== Methanobrevibacter smithii ALI extracellular vesicles compared with whole cells ==

This page compares the proteins in extracellular vesicles shed by the human gut methanogen Methanobrevibacter smithii ALI with those of a sonicated whole-cell lysate from the same cultures. Similar amounts of protein from each preparation were analysed. Differences therefore show which proteins are relatively enriched in or depleted from vesicles, not absolute amounts per cell.

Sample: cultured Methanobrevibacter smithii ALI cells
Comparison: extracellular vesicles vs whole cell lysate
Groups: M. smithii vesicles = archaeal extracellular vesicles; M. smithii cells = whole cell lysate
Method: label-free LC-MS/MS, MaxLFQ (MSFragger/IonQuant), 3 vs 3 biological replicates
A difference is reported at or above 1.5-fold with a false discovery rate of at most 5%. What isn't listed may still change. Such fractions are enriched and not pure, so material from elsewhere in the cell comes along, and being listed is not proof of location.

Of 324 proteins tested, 81 were higher and 65 lower in “M. smithii vesicles” than in “M. smithii cells”.

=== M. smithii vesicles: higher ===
GUT_GENOME143272_01188 (hypothetical protein): 40x, 3/3 agree; GUT_GENOME282407_01295 (hypothetical protein): 31x, 3/3 agree; GUT_GENOME143271_00667 (hypothetical protein): 26x, 3/3 agree; GUT_GENOME143185_00639 (hypothetical protein): 26x, 3/3 agree; GUT_GENOME174811_00714 (hypothetical protein): 19x, 3/3 agree; GUT_GENOME051178_00489 (hypothetical protein): 17x, 3/3 agree; METSMIF1_03531 (Adhesin-like protein): 16x, 3/3 agree; GUT_GENOME132205_00473 (hypothetical protein): 15x, 3/3 agree; GUT_GENOME143267_01616 (hypothetical protein): 15x, 3/3 agree; GUT_GENOME160484_00531 (hypothetical protein): 15x, 3/3 agree; GUT_GENOME143185_00679 (hypothetical protein): 14x, 3/3 agree; GUT_GENOME089958_00494 (hypothetical protein): 14x, 3/3 agree.
GUT_GENOME092952_01055 (hypothetical protein): 14x, 3/3 agree; GUT_GENOME043902_01504 (hypothetical protein): 13x, 3/3 agree; GUT_GENOME092034_01330 (hypothetical protein): 13x, 3/3 agree; GUT_GENOME092952_01330 (hypothetical protein): 13x, 3/3 agree; Msm_1114 (Adhesin-like protein): 13x, 3/3 agree; Msm_0266 (Adhesin-like protein): 12x, 3/3 agree; GUT_GENOME090367_00734 (hypothetical protein): 12x, 3/3 agree; GUT_GENOME065782_00469 (hypothetical protein): 12x, 3/3 agree; Msm_1306 (Adhesin-like protein): 12x, 3/3 agree; GUT_GENOME094853_00744 (hypothetical protein): 12x, 3/3 agree; GUT_GENOME212521_00155 (hypothetical protein): 11x, 3/3 agree; METSMIF1_03422 (Polymorphic outer membrane protein repeat (3 repeats)): 11x, 3/3 agree.
Msm_0052 (Adhesin-like protein): 11x, 3/3 agree; GUT_GENOME066393_01516 (hypothetical protein): 10x, 3/3 agree; Msm_1116 (Adhesin-like protein): 10x, 3/3 agree; BK798_05900 (Transglutaminase): 10x, 3/3 agree; GUT_GENOME267102_00762 (hypothetical protein): 9.6x, 3/3 agree; METSMIF1_02506 (Adhesin-like protein): 9.3x, 3/3 agree; GUT_GENOME143267_01805 (hypothetical protein): 9.3x, 3/3 agree; GUT_GENOME090306_01496 (hypothetical protein): 9.2x, 3/3 agree; Msm_1585 (Adhesin-like protein): 9.1x, 3/3 agree; Msm_1305 (Adhesin-like protein): 8.9x, 3/3 agree; GUT_GENOME103466_00566 (hypothetical protein): 8.6x, 3/3 agree; GUT_GENOME170711_00729 (hypothetical protein): 7.8x, 3/3 agree.
GUT_GENOME267332_00917 (hypothetical protein): 7.7x, 3/3 agree; GUT_GENOME121298_00690 (hypothetical protein): 7.1x, 3/3 agree; METSMIALI_01038 (Polymorphic outer membrane protein repeat (3 repeats)): 7.1x, 3/3 agree; METSMIF1_02801 (Polymorphic outer membrane protein repeat (3 repeats)): 6.3x, 3/3 agree; GUT_GENOME257036_01241 (hypothetical protein): 5.8x, 3/3 agree; Msm_1117 (Cobalamin biosynthesis protein N, CobN): 5.2x, 3/3 agree; GUT_GENOME260499_00399 (hypothetical protein): 4.8x, 3/3 agree; Msm_1590 (Adhesin-like protein): 4.6x, 3/3 agree; METSMIALI_00321 (Polymorphic outer membrane protein repeat (3 repeats)): 4.4x, 2/2 agree; GUT_GENOME129791_00449 (FeMo cofactor biosynthesis protein NifB): 4.1x, 2/2 agree; GUT_GENOME193632_01211 (Ribosomal RNA large subunit methyltransferase E): 3.5x, 2/2 agree; Msm_0550 (Protein disulfide-isomerase, thioredoxin-related): 3.4x, 3/3 agree.
GUT_GENOME280155_01193 (hypothetical protein): 3.4x, 2/2 agree; BK798_04440 (Xanthine permease): 3.4x, 3/3 agree; BK798_05655 (DUF106 domain-containing protein): 3.1x, 3/3 agree; GUT_GENOME041778_00084 (hypothetical protein): 2.8x, 3/3 agree; BK798_05620 (LemA family protein): 2.8x, 3/3 agree; GUT_GENOME065556_01570 (hypothetical protein): 2.7x, 2/2 agree; METSMIF1_03490 (DNA helicase): 2.7x, 2/2 agree; METSMIF1_02482 (Bacterial Ig-like domain-containing protein): 2.7x, 3/3 agree; GUT_GENOME160708_00942 (DNA topoisomerase 1): 2.4x, 3/3 agree; mre11 (DNA double-strand break repair protein Mre11): 2.4x, 2/2 agree; atpD (A-type ATP synthase subunit D): 2.3x, 3/3 agree; BK798_07310 (AsnC family transcriptional regulator): 2.3x, 3/3 agree.
uppS (Tritrans,polycis-undecaprenyl-diphosphate synthase (geranylgeranyl-diphosphate specific)): 2.3x, 3/3 agree; GUT_GENOME170537_00586 (hypothetical protein): 2.2x, 3/3 agree; BK798_03060 (Phosphodiesterase): 2.2x, 2/2 agree; BK798_04415 (CRISPR system Cms protein Csm2): 2.2x, 3/3 agree; GUT_GENOME212521_01016 (Chaperone protein DnaJ): 2.1x, 2/2 agree; rps4e (Small ribosomal subunit protein eS4): 2x, 3/3 agree; BK798_05790 (RNA-binding protein): 1.9x, 2/2 agree; BK798_07255 (Methanogenesis marker 7 protein): 1.9x, 2/2 agree; truD (Probable tRNA pseudouridine synthase D): 1.9x, 2/2 agree; GUT_GENOME103466_01019 (hypothetical protein): 1.9x, 3/3 agree; GUT_GENOME086148_00401 (Ribosome-binding ATPase YchF): 1.9x, 3/3 agree; GUT_GENOME206112_00700 (hypothetical protein): 1.9x, 3/3 agree.
BK798_07435 (DUF366 domain-containing protein): 1.8x, 2/2 agree; top6B (Type 2 DNA topoisomerase 6 subunit B): 1.8x, 3/3 agree; BK798_08295 (Acetolactate synthase small subunit): 1.7x, 3/3 agree; GUT_GENOME103408_00131 (DNA-binding protein MutS2): 1.7x, 3/3 agree.

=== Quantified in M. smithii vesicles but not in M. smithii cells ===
GUT_GENOME266824_00775 (hypothetical protein): 3/3 replicates; Msm_1111 (Adhesin-like protein): 3/3 replicates; METSMIF1_03421 (Bacterial Ig-like domain-containing protein): 3/3 replicates; GUT_GENOME160251_00541 (hypothetical protein): 3/3 replicates; GUT_GENOME103553_01687 (hypothetical protein): 3/3 replicates.

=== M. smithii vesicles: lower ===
GUT_GENOME160484_00678 (hypothetical protein): 20x, 2/2 agree; hmd (5,10-methenyltetrahydromethanopterin hydrogenase): 16x, 3/3 agree; comA (Phosphosulfolactate synthase): 15x, 2/2 agree; GUT_GENOME067904_01075 (Methyl-coenzyme M reductase I subunit gamma): 11x, 3/3 agree; ilvC (Ketol-acid reductoisomerase (NADP(+))): 11x, 3/3 agree; Msm_1016 (Methyl-coenzyme M reductase subunit gamma): 10x, 2/2 agree; mcrA (Methyl-coenzyme M reductase subunit alpha): 10x, 3/3 agree; BK798_05885 (Ferredoxin): 10x, 2/2 agree; mer (5,10-methylenetetrahydromethanopterin reductase): 9.7x, 3/3 agree; mcrB (Methyl-coenzyme M reductase subunit beta): 9.7x, 3/3 agree; GUT_GENOME236978_00046 (5,10-methylenetetrahydromethanopterin reductase): 9.5x, 3/3 agree; GUT_GENOME172482_00206 (Elongation factor 1-alpha): 9.4x, 3/3 agree; METSMIF1_03542 (Uncharacterized protein): 6.7x, 2/2 agree; GUT_GENOME262640_00324 (hypothetical protein): 6.7x, 2/2 agree; glyA (Serine hydroxymethyltransferase): 6.7x, 2/2 agree; dnaK (Chaperone protein DnaK): 6.5x, 3/3 agree; ndk (Nucleoside diphosphate kinase): 6.5x, 2/2 agree; BK798_03500 (Peptidase M42): 6.4x, 2/2 agree.
GUT_GENOME048728_00962 (hypothetical protein): 6.1x, 3/3 agree; BK798_07420 (CBS domain-containing protein): 6.1x, 3/3 agree; GUT_GENOME159990_00964 (hypothetical protein): 5.9x, 2/2 agree; BK798_06105 (Thermosome subunit): 5.6x, 3/3 agree; BK798_01790 (D-3-phosphoglycerate dehydrogenase): 5x, 3/3 agree; mch (Methenyltetrahydromethanopterin cyclohydrolase): 4.7x, 3/3 agree; GUT_GENOME041810_01024 (50S ribosomal protein L2): 4.6x, 3/3 agree; purA (Adenylosuccinate synthetase): 4.6x, 2/2 agree; BK798_05385 (acetate--CoA ligase (ADP-forming)): 4.5x, 2/2 agree; ftsZ (Cell division protein FtsZ): 4.5x, 2/2 agree; Msm_0308 (Formylmethanofuran:tetrahydromethanopterin formyltransferase, FtrC): 4.4x, 2/2 agree; BK798_06825 (Inositol-3-phosphate synthase): 4.4x, 2/2 agree; prs (Ribose-phosphate pyrophosphokinase): 4.4x, 2/2 agree; psmA (Proteasome subunit alpha): 4.3x, 3/3 agree; mreB (Cell shape-determining protein MreB): 4.3x, 2/2 agree; Msm_1007 (N5-methyl-tetrahydromethanopterin:coenzyme M methyltransferase, subunit H, MtrH): 4.2x, 2/2 agree; BN522_01668 (formylmethanofuran dehydrogenase): 3.9x, 3/3 agree; Msm_0888 (Glutamate dehydrogenase): 3.8x, 2/2 agree.
BK798_07775 (Coenzyme F420 hydrogenase subunit alpha): 3.6x, 3/3 agree; BK798_00355 (Formylmethanofuran dehydrogenase): 3.6x, 2/2 agree; mtd (F420-dependent methylenetetrahydromethanopterin dehydrogenase): 3.6x, 3/3 agree; tbp (TATA-box-binding protein): 3.5x, 2/2 agree; mat (S-adenosylmethionine synthase): 3.5x, 2/2 agree; BK798_00020 (CoB--CoM heterodisulfide reductase iron-sulfur subunit A): 3.4x, 3/3 agree; atwA (Methyl coenzyme M reductase system, component A2): 3.4x, 3/3 agree; aspS (Aspartate--tRNA(Asp/Asn) ligase): 3.4x, 2/2 agree; purC (Phosphoribosylaminoimidazole-succinocarboxamide synthase): 3.4x, 2/2 agree; GUT_GENOME172482_00990 (V-type proton ATPase subunit E): 3.2x, 2/2 agree; Msm_0988 (Phosphoenolpyruvate synthase): 3.1x, 2/2 agree; leuD (3-isopropylmalate dehydratase small subunit): 3.1x, 2/2 agree; BK798_07150 (F420-nonreducing hydrogenase): 3x, 3/3 agree; guaB (Inosine-5'-monophosphate dehydrogenase): 2.9x, 2/2 agree; fusA (Elongation factor 2): 2.6x, 3/3 agree; pcn (DNA polymerase sliding clamp): 2.5x, 3/3 agree; BK798_06290 (Flavodoxin): 2.5x, 2/2 agree; aroA' (2-amino-3,7-dideoxy-D-threo-hept-6-ulosonate synthase): 2.5x, 3/3 agree.
GUT_GENOME052138_00899 (ATP phosphoribosyltransferase): 2.4x, 2/2 agree; GUT_GENOME052135_00307 (ATP-dependent helicase/deoxyribonuclease subunit B): 2.3x, 2/2 agree; carA (Carbamoyl-phosphate synthase small chain): 2.3x, 2/2 agree; BK798_08555 (Potassium channel protein): 2.2x, 2/2 agree; GUT_GENOME163126_00086 (Aspartyl/glutamyl-tRNA(Asn/Gln) amidotransferase subunit B): 2.2x, 3/3 agree; GUT_GENOME218743_00154 (Serine--tRNA ligase): 2.2x, 2/2 agree; rps2 (Small ribosomal subunit protein uS2): 2.1x, 3/3 agree; GUT_GENOME159774_01192 (3D-(3,5/4)-trihydroxycyclohexane-1,2-dione hydrolase): 2x, 3/3 agree; GUT_GENOME283261_00878 (hypothetical protein): 1.9x, 3/3 agree; BK798_06655 (DNA-directed RNA polymerase subunit beta): 1.8x, 2/2 agree; BK798_07925 (Adenylosuccinate lyase): 1.7x, 3/3 agree.

Proteins relatively enriched in vesicles are mainly hypothetical proteins plus adhesin-like, bacterial Ig-like domain and polymorphic outer membrane repeat proteins, which fits a surface-derived cargo suited to adhesion. Cytoplasmic proteins are depleted, including methyl-coenzyme M reductase subunits, Hmd, Mer, elongation factor 1-alpha, DnaK and the thermosome.